MLANA – Melanoma antigen recognized by T-cells 1, Homo sapiens [Q16655]

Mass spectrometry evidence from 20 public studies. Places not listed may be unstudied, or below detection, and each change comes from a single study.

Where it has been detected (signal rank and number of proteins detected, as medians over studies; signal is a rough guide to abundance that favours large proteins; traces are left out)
  K029A cells | #570 of 6600 (1 study)
  SK-MEL-28 cells | #790 of 7000 (2 studies, 730 to 850)
  MNT-1 cells | #810 of 5800 (2 studies, 330 to 1300)
  SK-MEL-2 cells | #870 of 6600 (1 study)
  SK-MEL-239 cells | #760 of 4700 (1 study)
  OMM2.3 cells | #690 of 3300 (1 study)
  MEL202 R625G-DEG cells | #1500 of 7900 (1 study)
  OMM2.5 cells | #1100 of 3400 (1 study)
  451Lu cells | #1200 of 4000 (1 study)
  iris | #1200 of 2800 (1 study)
  92-1 cells | #1400 of 2900 (1 study)
  UPMD2 cells | #1600 of 3200 (1 study)
  melanoma cells | #2200 of 6100 (2 studies, 1300 to 3100)
  UPMM3 cells | #1600 of 3200 (1 study)
  UPMM2 cells | #1800 of 3000 (1 study)
  WM239A cells | #3700 of 7200 (1 study)
  HCT116 cells | #4900 of 11000 (1 study)
  1321N1 cells | #5800 of 11000 (1 study)
  LS180 cells | #6200 of 11000 (1 study)
  MDA-MB-468 cells | #6500 of 11000 (1 study)
  HEK293 cells | #6800 of 11000 (1 study)

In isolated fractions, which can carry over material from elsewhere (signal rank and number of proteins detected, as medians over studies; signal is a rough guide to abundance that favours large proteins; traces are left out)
  OMM2.5 cells, extracellular vesicles | #72 of 1600 (1 study)
  metastatic melanoma tissue, extracellular vesicles | #980 of 6000 (1 study)

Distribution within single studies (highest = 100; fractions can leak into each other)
  skin cancer cell lines 100, pleura cancer cell lines 9, thyroid cancer cells 6, kidney cancer cell lines 4, down to bone cancer cell lines 2
  G-361 cells 100, SK-MEL-3 cells 90, SK-MEL-1 cells 72, SH-4 cells 65, down to A375 cells 1
  SK-MEL-2 cells 100

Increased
  pitavastatin (24 h) vs DMSO, in BRAF-inhibitor resistant cells [human K029A melanoma cells]: 1.6-fold (n=3)
  CDS2 knockout vs control sgRNA [human SK-MEL-2 melanoma cells]: 2-fold (n=4)

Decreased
  chronic BRAF-inhibitor resistant vs parental, both DMSO-treated [human K029A melanoma cells]: 64-fold (n=3)

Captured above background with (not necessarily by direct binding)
  673A-Ald probe pull-down vs DMSO no-probe control [streptavidin pull-downs from human cells with doxycycline-induced NRAS Q61R expression after 14 days of senescence induction]: quantified only in 673A-Ald probe (n=4)
  673A-MA probe pull-down vs DMSO no-probe control [streptavidin pull-downs from human cells with doxycycline-induced NRAS Q61R expression after 14 days of senescence induction]: quantified only in 673A-MA probe (n=4)